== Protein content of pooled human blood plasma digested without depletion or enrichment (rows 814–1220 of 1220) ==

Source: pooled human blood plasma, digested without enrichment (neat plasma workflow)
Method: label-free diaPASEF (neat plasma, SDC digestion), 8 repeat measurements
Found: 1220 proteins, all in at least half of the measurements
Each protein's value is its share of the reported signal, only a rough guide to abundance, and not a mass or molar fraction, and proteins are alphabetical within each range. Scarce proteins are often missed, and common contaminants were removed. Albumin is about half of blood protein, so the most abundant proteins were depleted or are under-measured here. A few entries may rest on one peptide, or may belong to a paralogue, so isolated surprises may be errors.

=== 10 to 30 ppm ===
{"Gene": "ABHD14B", "Protein id": "Q96IU4"}
{"Gene": "ACE", "Protein id": "P12821"}
{"Gene": "ACLY", "Protein id": "P53396"}
{"Gene": "ACP1", "Protein id": "P24666"}
{"Gene": "ACTN4", "Protein id": "O43707"}
{"Gene": "ADAMTS8", "Protein id": "Q9UP79"}
{"Gene": "ADGRF5", "Protein id": "Q8IZF2"}
{"Gene": "ADGRL4", "Protein id": "Q9HBW9"}
{"Gene": "ADH4", "Protein id": "P08319"}
{"Gene": "ADH5", "Protein id": "P11766"}
{"Gene": "ADPRHL1", "Protein id": "Q8NDY3"}
{"Gene": "AFG3L2", "Protein id": "Q9Y4W6"}
{"Gene": "AHCY", "Protein id": "P23526"}
{"Gene": "AK1", "Protein id": "P00568"}
{"Gene": "AKR1B1", "Protein id": "P15121"}
{"Gene": "AKR7A2", "Protein id": "O43488"}
{"Gene": "ALAD", "Protein id": "P13716"}
{"Gene": "ALDH1A1", "Protein id": "P00352"}
{"Gene": "ALDOB", "Protein id": "P05062"}
{"Gene": "AMY1B", "Protein id": "P0DTE7"}
{"Gene": "ANK1", "Protein id": "P16157"}
{"Gene": "ANXA2", "Protein id": "P07355"}
{"Gene": "ANXA4", "Protein id": "P09525"}
{"Gene": "ANXA5", "Protein id": "P08758"}
{"Gene": "ARHGAP18", "Protein id": "Q8N392"}
{"Gene": "ARHGAP6", "Protein id": "O43182"}
{"Gene": "ARIH2", "Protein id": "O95376"}
{"Gene": "ARRB1", "Protein id": "P49407"}
{"Gene": "ART3", "Protein id": "Q13508"}
{"Gene": "ASPN", "Protein id": "Q9BXN1"}
{"Gene": "ATIC", "Protein id": "P31939"}
{"Gene": "ATP5F1A", "Protein id": "P25705"}
{"Gene": "ATP5F1B", "Protein id": "P06576"}
{"Gene": "BMP1", "Protein id": "P13497"}
{"Gene": "BPGM", "Protein id": "P07738"}
{"Gene": "BPTF", "Protein id": "Q12830"}
{"Gene": "CACNA2D3", "Protein id": "Q8IZS8"}
{"Gene": "CADM1", "Protein id": "Q9BY67"}
{"Gene": "CAND1", "Protein id": "Q86VP6"}
{"Gene": "CANX", "Protein id": "P27824"}
{"Gene": "CAPZA2", "Protein id": "P47755"}
{"Gene": "CASP3", "Protein id": "P42574"}
{"Gene": "CCDC88C", "Protein id": "Q9P219"}
{"Gene": "CCL18", "Protein id": "P55774"}
{"Gene": "CCN5", "Protein id": "O76076"}
{"Gene": "CCS", "Protein id": "O14618"}
{"Gene": "CCT2", "Protein id": "P78371"}
{"Gene": "CCT3", "Protein id": "P49368"}
{"Gene": "CCT6A", "Protein id": "P40227"}
{"Gene": "CCT7", "Protein id": "Q99832"}
{"Gene": "CD34", "Protein id": "P28906"}
{"Gene": "CD99", "Protein id": "P14209"}
{"Gene": "CDH6", "Protein id": "P55285"}
{"Gene": "CDHR2", "Protein id": "Q9BYE9"}
{"Gene": "CDHR5", "Protein id": "Q9HBB8"}
{"Gene": "CHGA", "Protein id": "P10645"}
{"Gene": "CKM", "Protein id": "P06732"}
{"Gene": "CLEC11A", "Protein id": "Q9Y240"}
{"Gene": "CLIC4", "Protein id": "Q9Y696"}
{"Gene": "CNTFR", "Protein id": "P26992"}
{"Gene": "COL15A1", "Protein id": "P39059"}
{"Gene": "COL6A2", "Protein id": "P12110"}
{"Gene": "CRKL", "Protein id": "P46109"}
{"Gene": "CSK", "Protein id": "P41240"}
{"Gene": "CST6", "Protein id": "Q15828"}
{"Gene": "CSTB", "Protein id": "P04080"}
{"Gene": "CTSF", "Protein id": "Q9UBX1"}
{"Gene": "CTSG", "Protein id": "P08311"}
{"Gene": "CTSH", "Protein id": "P09668"}
{"Gene": "CTSS", "Protein id": "P25774"}
{"Gene": "CTSZ", "Protein id": "Q9UBR2"}
{"Gene": "CUTA", "Protein id": "O60888"}
{"Gene": "CYCS", "Protein id": "P99999"}
{"Gene": "DARS1", "Protein id": "P14868"}
{"Gene": "DBI", "Protein id": "P07108"}
{"Gene": "DBN1", "Protein id": "Q16643"}
{"Gene": "DBNL", "Protein id": "Q9UJU6"}
{"Gene": "DCXR", "Protein id": "Q7Z4W1"}
{"Gene": "DKK3", "Protein id": "Q9UBP4"}
{"Gene": "DMKN", "Protein id": "Q6E0U4"}
{"Gene": "DMTN", "Protein id": "Q08495"}
{"Gene": "DNAH5", "Protein id": "Q8TE73"}
{"Gene": "DOK2", "Protein id": "O60496"}
{"Gene": "DPP3", "Protein id": "Q9NY33"}
{"Gene": "DPP4", "Protein id": "P27487"}
{"Gene": "EGFR", "Protein id": "P00533"}
{"Gene": "ELANE", "Protein id": "P08246"}
{"Gene": "EMILIN1", "Protein id": "Q9Y6C2"}
{"Gene": "ENG", "Protein id": "P17813"}
{"Gene": "EPB41", "Protein id": "P11171"}
{"Gene": "EPB41L3", "Protein id": "Q9Y2J2"}
{"Gene": "EPB42", "Protein id": "P16452"}
{"Gene": "ESAM", "Protein id": "Q96AP7"}
{"Gene": "ESD", "Protein id": "P10768"}
{"Gene": "ESYT1", "Protein id": "Q9BSJ8"}
{"Gene": "EXT1", "Protein id": "Q16394"}
{"Gene": "EXTL2", "Protein id": "Q9UBQ6"}
{"Gene": "FABP5", "Protein id": "Q01469"}
{"Gene": "FAH", "Protein id": "P16930"}
{"Gene": "FAM3C", "Protein id": "Q92520"}
{"Gene": "FHAD1", "Protein id": "B1AJZ9"}
{"Gene": "FHOD1", "Protein id": "Q9Y613"}
{"Gene": "FLT4", "Protein id": "P35916"}
{"Gene": "FUCA2", "Protein id": "Q9BTY2"}
{"Gene": "FYB1", "Protein id": "O15117"}
{"Gene": "GALNT2", "Protein id": "Q10471"}
{"Gene": "GAS6", "Protein id": "Q14393"}
{"Gene": "GDI1", "Protein id": "P31150"}
{"Gene": "GET3", "Protein id": "O43681"}
{"Gene": "GLOD4", "Protein id": "Q9HC38"}
{"Gene": "GMFG", "Protein id": "O60234"}
{"Gene": "GMPR", "Protein id": "P36959"}
{"Gene": "GNAI2", "Protein id": "P04899"}
{"Gene": "GNAZ", "Protein id": "P19086"}
{"Gene": "GOLM1", "Protein id": "Q8NBJ4"}
{"Gene": "GOT1", "Protein id": "P17174"}
{"Gene": "GP6", "Protein id": "Q9HCN6"}
{"Gene": "GPX1", "Protein id": "P07203"}
{"Gene": "GPX4", "Protein id": "P36969"}
{"Gene": "GRB2", "Protein id": "P62993"}
{"Gene": "GSPT1", "Protein id": "P15170"}
{"Gene": "GSR", "Protein id": "P00390"}
{"Gene": "GTPBP2", "Protein id": "Q9BX10"}
{"Gene": "GUCA2A", "Protein id": "Q02747"}
{"Gene": "H2BC12/H2BC12L/H2BC5/…", "Protein id": "O60814"}
{"Gene": "H6PD", "Protein id": "O95479"}
{"Gene": "HAMP", "Protein id": "P81172"}
{"Gene": "HDHD2", "Protein id": "Q9H0R4"}
{"Gene": "HEXA", "Protein id": "P06865"}
{"Gene": "HLA-B", "Protein id": "P01889"}
{"Gene": "HPRT1", "Protein id": "P00492"}
{"Gene": "HPSE", "Protein id": "Q9Y251"}
{"Gene": "HSPA9", "Protein id": "P38646"}
{"Gene": "HTRA1", "Protein id": "Q92743"}
{"Gene": "IDH1", "Protein id": "O75874"}
{"Gene": "IDH2", "Protein id": "P48735"}
{"Gene": "IFIT5", "Protein id": "Q13325"}
{"Gene": "IGF2R", "Protein id": "P11717"}
{"Gene": "IGHV3-30-3", "Protein id": "P0DP02"}
{"Gene": "IGHV8-51-1", "Protein id": "P0DTE2"}
{"Gene": "IHH", "Protein id": "Q14623"}
{"Gene": "INHBE", "Protein id": "P58166"}
{"Gene": "ISOC1", "Protein id": "Q96CN7"}
{"Gene": "ITGA1", "Protein id": "P56199"}
{"Gene": "ITGAM", "Protein id": "P11215"}
{"Gene": "ITGB2", "Protein id": "P05107"}
{"Gene": "JUP", "Protein id": "P14923"}
{"Gene": "KIAA1217", "Protein id": "Q5T5P2"}
{"Gene": "KIT", "Protein id": "P10721"}
{"Gene": "KPNB1", "Protein id": "Q14974"}
{"Gene": "KRTDAP", "Protein id": "P60985"}
{"Gene": "LAMB1", "Protein id": "P07942"}
{"Gene": "LAMC1", "Protein id": "P11047"}
{"Gene": "LAP3", "Protein id": "P28838"}
{"Gene": "LCP2", "Protein id": "Q13094"}
{"Gene": "LECT2", "Protein id": "O14960"}
{"Gene": "LIPC", "Protein id": "P11150"}
{"Gene": "LMF2", "Protein id": "Q9BU23"}
{"Gene": "LPL", "Protein id": "P06858"}
{"Gene": "LSR", "Protein id": "Q86X29"}
{"Gene": "LTA4H", "Protein id": "P09960"}
{"Gene": "MCTS1", "Protein id": "Q9ULC4"}
{"Gene": "MDH2", "Protein id": "P40926"}
{"Gene": "MEGF8", "Protein id": "Q7Z7M0"}
{"Gene": "MET", "Protein id": "P08581"}
{"Gene": "MGAT1", "Protein id": "P26572"}
{"Gene": "MGLL", "Protein id": "Q99685"}
{"Gene": "MMP9", "Protein id": "P14780"}
{"Gene": "MOGS", "Protein id": "Q13724"}
{"Gene": "MRC2", "Protein id": "Q9UBG0"}
{"Gene": "MTHFD1", "Protein id": "P11586"}
{"Gene": "MTPN", "Protein id": "P58546"}
{"Gene": "MYL9", "Protein id": "P24844"}
{"Gene": "NAGLU", "Protein id": "P54802"}
{"Gene": "NAPA", "Protein id": "P54920"}
{"Gene": "NBL1", "Protein id": "P41271"}
{"Gene": "NCAM2", "Protein id": "O15394"}
{"Gene": "NDST3", "Protein id": "O95803"}
{"Gene": "NEMP2", "Protein id": "A6NFY4"}
{"Gene": "NLRP5", "Protein id": "P59047"}
{"Gene": "NME2", "Protein id": "P22392"}
{"Gene": "NOTCH1", "Protein id": "P46531"}
{"Gene": "NOTCH2", "Protein id": "Q04721"}
{"Gene": "NPEPPS", "Protein id": "P55786"}
{"Gene": "NUCB2", "Protein id": "P80303"}
{"Gene": "OGN", "Protein id": "P20774"}
{"Gene": "PABPC1", "Protein id": "P11940"}
{"Gene": "PAFAH1B1", "Protein id": "P43034"}
{"Gene": "PAFAH1B3", "Protein id": "Q15102"}
{"Gene": "PALMD", "Protein id": "S4R313"}
{"Gene": "PCDH12", "Protein id": "Q9NPG4"}
{"Gene": "PCDH18", "Protein id": "Q9HCL0"}
{"Gene": "PCMT1", "Protein id": "P22061"}
{"Gene": "PCOLCE2", "Protein id": "Q9UKZ9"}
{"Gene": "PCYT2", "Protein id": "Q99447"}
{"Gene": "PDCD6", "Protein id": "O75340"}
{"Gene": "PDCD6IP", "Protein id": "Q8WUM4"}
{"Gene": "PDE5A", "Protein id": "O76074"}
{"Gene": "PDIA5", "Protein id": "Q14554"}
{"Gene": "PDIA6", "Protein id": "Q15084"}
{"Gene": "PDLIM7", "Protein id": "Q9NR12"}
{"Gene": "PEAR1", "Protein id": "Q5VY43"}
{"Gene": "PF4V1", "Protein id": "P10720"}
{"Gene": "PGLS", "Protein id": "O95336"}
{"Gene": "PHKA2", "Protein id": "P46019"}
{"Gene": "PKHD1L1", "Protein id": "Q86WI1"}
{"Gene": "PLIN3", "Protein id": "O60664"}
{"Gene": "PLOD1", "Protein id": "Q02809"}
{"Gene": "PLS3", "Protein id": "P13797"}
{"Gene": "PLXNB1", "Protein id": "O43157"}
{"Gene": "PPM1A", "Protein id": "P35813"}
{"Gene": "PRAP1", "Protein id": "Q96NZ9"}
{"Gene": "PRDX5", "Protein id": "P30044"}
{"Gene": "PRKAR2B", "Protein id": "P31323"}
{"Gene": "PRKCD", "Protein id": "Q05655"}
{"Gene": "PRNP", "Protein id": "P04156"}
{"Gene": "PSAP", "Protein id": "P07602"}
{"Gene": "PSMA2", "Protein id": "P25787"}
{"Gene": "PSMA5", "Protein id": "P28066"}
{"Gene": "PSMA6", "Protein id": "P60900"}
{"Gene": "PSMA7", "Protein id": "O14818"}
{"Gene": "PSMB3", "Protein id": "P49720"}
{"Gene": "PSMD9", "Protein id": "O00233"}
{"Gene": "PSME2", "Protein id": "Q9UL46"}
{"Gene": "PTPRB", "Protein id": "P23467"}
{"Gene": "PTPRK", "Protein id": "Q15262"}
{"Gene": "PTPRS", "Protein id": "Q13332"}
{"Gene": "PVR", "Protein id": "P15151"}
{"Gene": "PYGB", "Protein id": "P11216"}
{"Gene": "PYGL", "Protein id": "P06737"}
{"Gene": "QPCT", "Protein id": "Q16769"}
{"Gene": "RAB14", "Protein id": "P61106"}
{"Gene": "RAB5C", "Protein id": "P51148"}
{"Gene": "RAB7A", "Protein id": "P51149"}
{"Gene": "RABGAP1", "Protein id": "Q9Y3P9"}
{"Gene": "RAP2B", "Protein id": "P61225"}
{"Gene": "RASA3", "Protein id": "Q14644"}
{"Gene": "RECK", "Protein id": "O95980"}
{"Gene": "RGS10", "Protein id": "O43665"}
{"Gene": "RHEB", "Protein id": "Q15382"}
{"Gene": "ROCK2", "Protein id": "O75116"}
{"Gene": "RPS27A", "Protein id": "P62979"}
{"Gene": "SELP", "Protein id": "P16109"}
{"Gene": "SEPTIN11", "Protein id": "Q9NVA2"}
{"Gene": "SEPTIN2", "Protein id": "Q15019"}
{"Gene": "SEPTIN6", "Protein id": "Q14141"}
{"Gene": "SERPINE1", "Protein id": "P05121"}
{"Gene": "SH3BGRL", "Protein id": "O75368"}
{"Gene": "SKAP2", "Protein id": "O75563"}
{"Gene": "SLC25A3", "Protein id": "Q00325"}
{"Gene": "SLC2A1", "Protein id": "P11166"}
{"Gene": "SLC38A10", "Protein id": "Q9HBR0"}
{"Gene": "SLC44A1", "Protein id": "Q8WWI5"}
{"Gene": "SNAP23", "Protein id": "O00161"}
{"Gene": "SNCA", "Protein id": "P37840"}
{"Gene": "SOD2", "Protein id": "P04179"}
{"Gene": "SPP1", "Protein id": "P10451"}
{"Gene": "SRGN", "Protein id": "P10124"}
{"Gene": "SRI", "Protein id": "P30626"}
{"Gene": "ST13", "Protein id": "P50502"}
{"Gene": "STIP1", "Protein id": "P31948"}
{"Gene": "STK24", "Protein id": "Q9Y6E0"}
{"Gene": "STXBP2", "Protein id": "Q15833"}
{"Gene": "SULT1A1", "Protein id": "P50225"}
{"Gene": "SUSD5", "Protein id": "O60279"}
{"Gene": "SVEP1", "Protein id": "Q4LDE5"}
{"Gene": "SYK", "Protein id": "P43405"}
{"Gene": "SYNE2", "Protein id": "Q8WXH0"}
{"Gene": "TCP1", "Protein id": "P17987"}
{"Gene": "TGFBR3", "Protein id": "Q03167"}
{"Gene": "TGOLN2", "Protein id": "O43493"}
{"Gene": "TPM2", "Protein id": "P07951"}
{"Gene": "TPT1", "Protein id": "P13693"}
{"Gene": "TRDN", "Protein id": "Q13061"}
{"Gene": "TRHDE", "Protein id": "Q9UKU6"}
{"Gene": "TUBA8", "Protein id": "Q9NY65"}
{"Gene": "TUT4", "Protein id": "Q5TAX3"}
{"Gene": "TWF2", "Protein id": "Q6IBS0"}
{"Gene": "TXNDC5", "Protein id": "Q8NBS9"}
{"Gene": "TYMP", "Protein id": "P19971"}
{"Gene": "UBA1", "Protein id": "P22314"}
{"Gene": "UBASH3B", "Protein id": "Q8TF42"}
{"Gene": "UBE2V1", "Protein id": "Q13404"}
{"Gene": "UNC13D", "Protein id": "Q70J99"}
{"Gene": "VAT1", "Protein id": "Q99536"}
{"Gene": "VDAC1", "Protein id": "P21796"}
{"Gene": "VDAC3", "Protein id": "Q9Y277"}
{"Gene": "WARS1", "Protein id": "P23381"}
{"Gene": "XPNPEP1", "Protein id": "Q9NQW7"}
{"Gene": "YARS1", "Protein id": "P54577"}
{"Gene": "YWHAQ", "Protein id": "P27348"}
{"Gene": "ZFP62", "Protein id": "Q8NB50"}
{"Gene": "ZMYND11", "Protein id": "Q15326"}
{"Gene": "ZPBP2", "Protein id": "Q6X784"}

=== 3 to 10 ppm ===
{"Gene": "AARS1", "Accession": "P49588"}
{"Gene": "ABCD3", "Accession": "P28288"}
{"Gene": "ACAA1", "Accession": "P09110"}
{"Gene": "ACO1", "Accession": "P21399"}
{"Gene": "ADAMTS2", "Accession": "O95450"}
{"Gene": "AHSP", "Accession": "Q9NZD4"}
{"Gene": "AK2", "Accession": "P54819"}
{"Gene": "AMY2A", "Accession": "P04746"}
{"Gene": "ANXA1", "Accession": "P04083"}
{"Gene": "ANXA11", "Accession": "P50995"}
{"Gene": "ASCC3", "Accession": "Q8N3C0"}
{"Gene": "AXL", "Accession": "P30530"}
{"Gene": "BCAM", "Accession": "P50895"}
{"Gene": "CA3", "Accession": "P07451"}
{"Gene": "CAB39", "Accession": "Q9Y376"}
{"Gene": "CCDC81", "Accession": "Q6ZN84"}
{"Gene": "CD58", "Accession": "P19256"}
{"Gene": "CDH11", "Accession": "P55287"}
{"Gene": "CEMIP", "Accession": "Q8WUJ3"}
{"Gene": "CHODL", "Accession": "Q9H9P2"}
{"Gene": "CKAP5", "Accession": "Q14008"}
{"Gene": "CMTM6", "Accession": "Q9NX76"}
{"Gene": "CNPY3", "Accession": "Q9BT09"}
{"Gene": "COL3A1", "Accession": "P02461"}
{"Gene": "COPG1", "Accession": "Q9Y678"}
{"Gene": "CR1", "Accession": "P17927"}
{"Gene": "CSF1", "Accession": "P09603"}
{"Gene": "CTSC", "Accession": "P53634"}
{"Gene": "CTSL", "Accession": "P07711"}
{"Gene": "CXCL12", "Accession": "P48061"}
{"Gene": "DOK3", "Accession": "Q7L591"}
{"Gene": "DUSP3", "Accession": "P51452"}
{"Gene": "EIF4G2", "Accession": "P78344"}
{"Gene": "EMCN", "Accession": "Q9ULC0"}
{"Gene": "ENTPD5", "Accession": "O75356"}
{"Gene": "FAT4", "Accession": "Q6V0I7"}
{"Gene": "FBN2", "Accession": "P35556"}
{"Gene": "FCGRT", "Accession": "P55899"}
{"Gene": "FGFBP2", "Accession": "Q9BYJ0"}
{"Gene": "FSTL3", "Accession": "O95633"}
{"Gene": "GARS1", "Accession": "P41250"}
{"Gene": "GXYLT1", "Accession": "Q4G148"}
{"Gene": "HAS1", "Accession": "Q92839"}
{"Gene": "HNRNPC", "Accession": "P07910"}
{"Gene": "HSD17B4", "Accession": "P51659"}
{"Gene": "IGLV3-1", "Accession": "P01715"}
{"Gene": "IGLV5-37", "Accession": "A0A075B6J1"}
{"Gene": "IPO5", "Accession": "O00410"}
{"Gene": "IPO7", "Accession": "O95373"}
{"Gene": "KIF2A", "Accession": "O00139"}
{"Gene": "LEP", "Accession": "P41159"}
{"Gene": "LMNB1", "Accession": "P20700"}
{"Gene": "LY96", "Accession": "Q9Y6Y9"}
{"Gene": "MARCKS", "Accession": "P29966"}
{"Gene": "MEP1A", "Accession": "Q16819"}
{"Gene": "MERTK", "Accession": "Q12866"}
{"Gene": "MFAP4", "Accession": "P55083"}
{"Gene": "MPP1", "Accession": "Q00013"}
{"Gene": "MSLN", "Accession": "Q13421"}
{"Gene": "NAPRT", "Accession": "Q6XQN6"}
{"Gene": "NCCRP1", "Accession": "Q6ZVX7"}
{"Gene": "NEXN", "Accession": "Q0ZGT2"}
{"Gene": "NIT2", "Accession": "Q9NQR4"}
{"Gene": "NOMO3/NOMO1/NOMO2", "Accession": "P69849"}
{"Gene": "NPC2", "Accession": "P61916"}
{"Gene": "NRGN", "Accession": "Q92686"}
{"Gene": "NUDT5", "Accession": "Q9UKK9"}
{"Gene": "NUTF2", "Accession": "P61970"}
{"Gene": "OSTF1", "Accession": "Q92882"}
{"Gene": "OTUB1", "Accession": "Q96FW1"}
{"Gene": "OXSR1", "Accession": "O95747"}
{"Gene": "PCDH1", "Accession": "Q08174"}
{"Gene": "PDLIM5", "Accession": "Q96HC4"}
{"Gene": "PGM2", "Accession": "Q96G03"}
{"Gene": "PHGDH", "Accession": "O43175"}
{"Gene": "PKP1", "Accession": "Q13835"}
{"Gene": "PLS1", "Accession": "Q14651"}
{"Gene": "PMEL", "Accession": "P40967"}
{"Gene": "PRKACA", "Accession": "P17612"}
{"Gene": "PSMA4", "Accession": "P25789"}
{"Gene": "PSMB1", "Accession": "P20618"}
{"Gene": "PSMC6", "Accession": "P62333"}
{"Gene": "PSMD12", "Accession": "O00232"}
{"Gene": "PTGES3", "Accession": "Q15185"}
{"Gene": "RAB1A", "Accession": "P62820"}
{"Gene": "RASA1", "Accession": "P20936"}
{"Gene": "RNASET2", "Accession": "O00584"}
{"Gene": "RO60", "Accession": "P10155"}
{"Gene": "RPS16", "Accession": "P62249"}
{"Gene": "RTN4", "Accession": "Q9NQC3"}
{"Gene": "S100A11", "Accession": "P31949"}
{"Gene": "SERPINE2", "Accession": "P07093"}
{"Gene": "SIL1", "Accession": "Q9H173"}
{"Gene": "SMG1", "Accession": "Q96Q15"}
{"Gene": "SPINK9", "Accession": "Q5DT21"}
{"Gene": "STAB1", "Accession": "Q9NY15"}
{"Gene": "STX7", "Accession": "O15400"}
{"Gene": "TGFB1", "Accession": "P01137"}
{"Gene": "TGFB1I1", "Accession": "O43294"}
{"Gene": "TJP2", "Accession": "Q9UDY2"}
{"Gene": "TTC6", "Accession": "Q86TZ1"}
{"Gene": "TXNDC15", "Accession": "Q96J42"}
{"Gene": "UBE2D3/UBE2D2", "Accession": "P61077"}
{"Gene": "UBE2O", "Accession": "Q9C0C9"}
{"Gene": "UFM1", "Accession": "P61960"}
{"Gene": "VIM", "Accession": "P08670"}
{"Gene": "ZG16B", "Accession": "Q96DA0"}

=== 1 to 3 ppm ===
{"Gene": "DDAH2", "Accession": "O95865"}
{"Gene": "DPM3", "Accession": "Q9P2X0"}
{"Gene": "GRHPR", "Accession": "Q9UBQ7"}
{"Gene": "PLCG2", "Accession": "P16885"}
{"Gene": "SDHA", "Accession": "P31040"}
{"Gene": "TPD52L2", "Accession": "O43399"}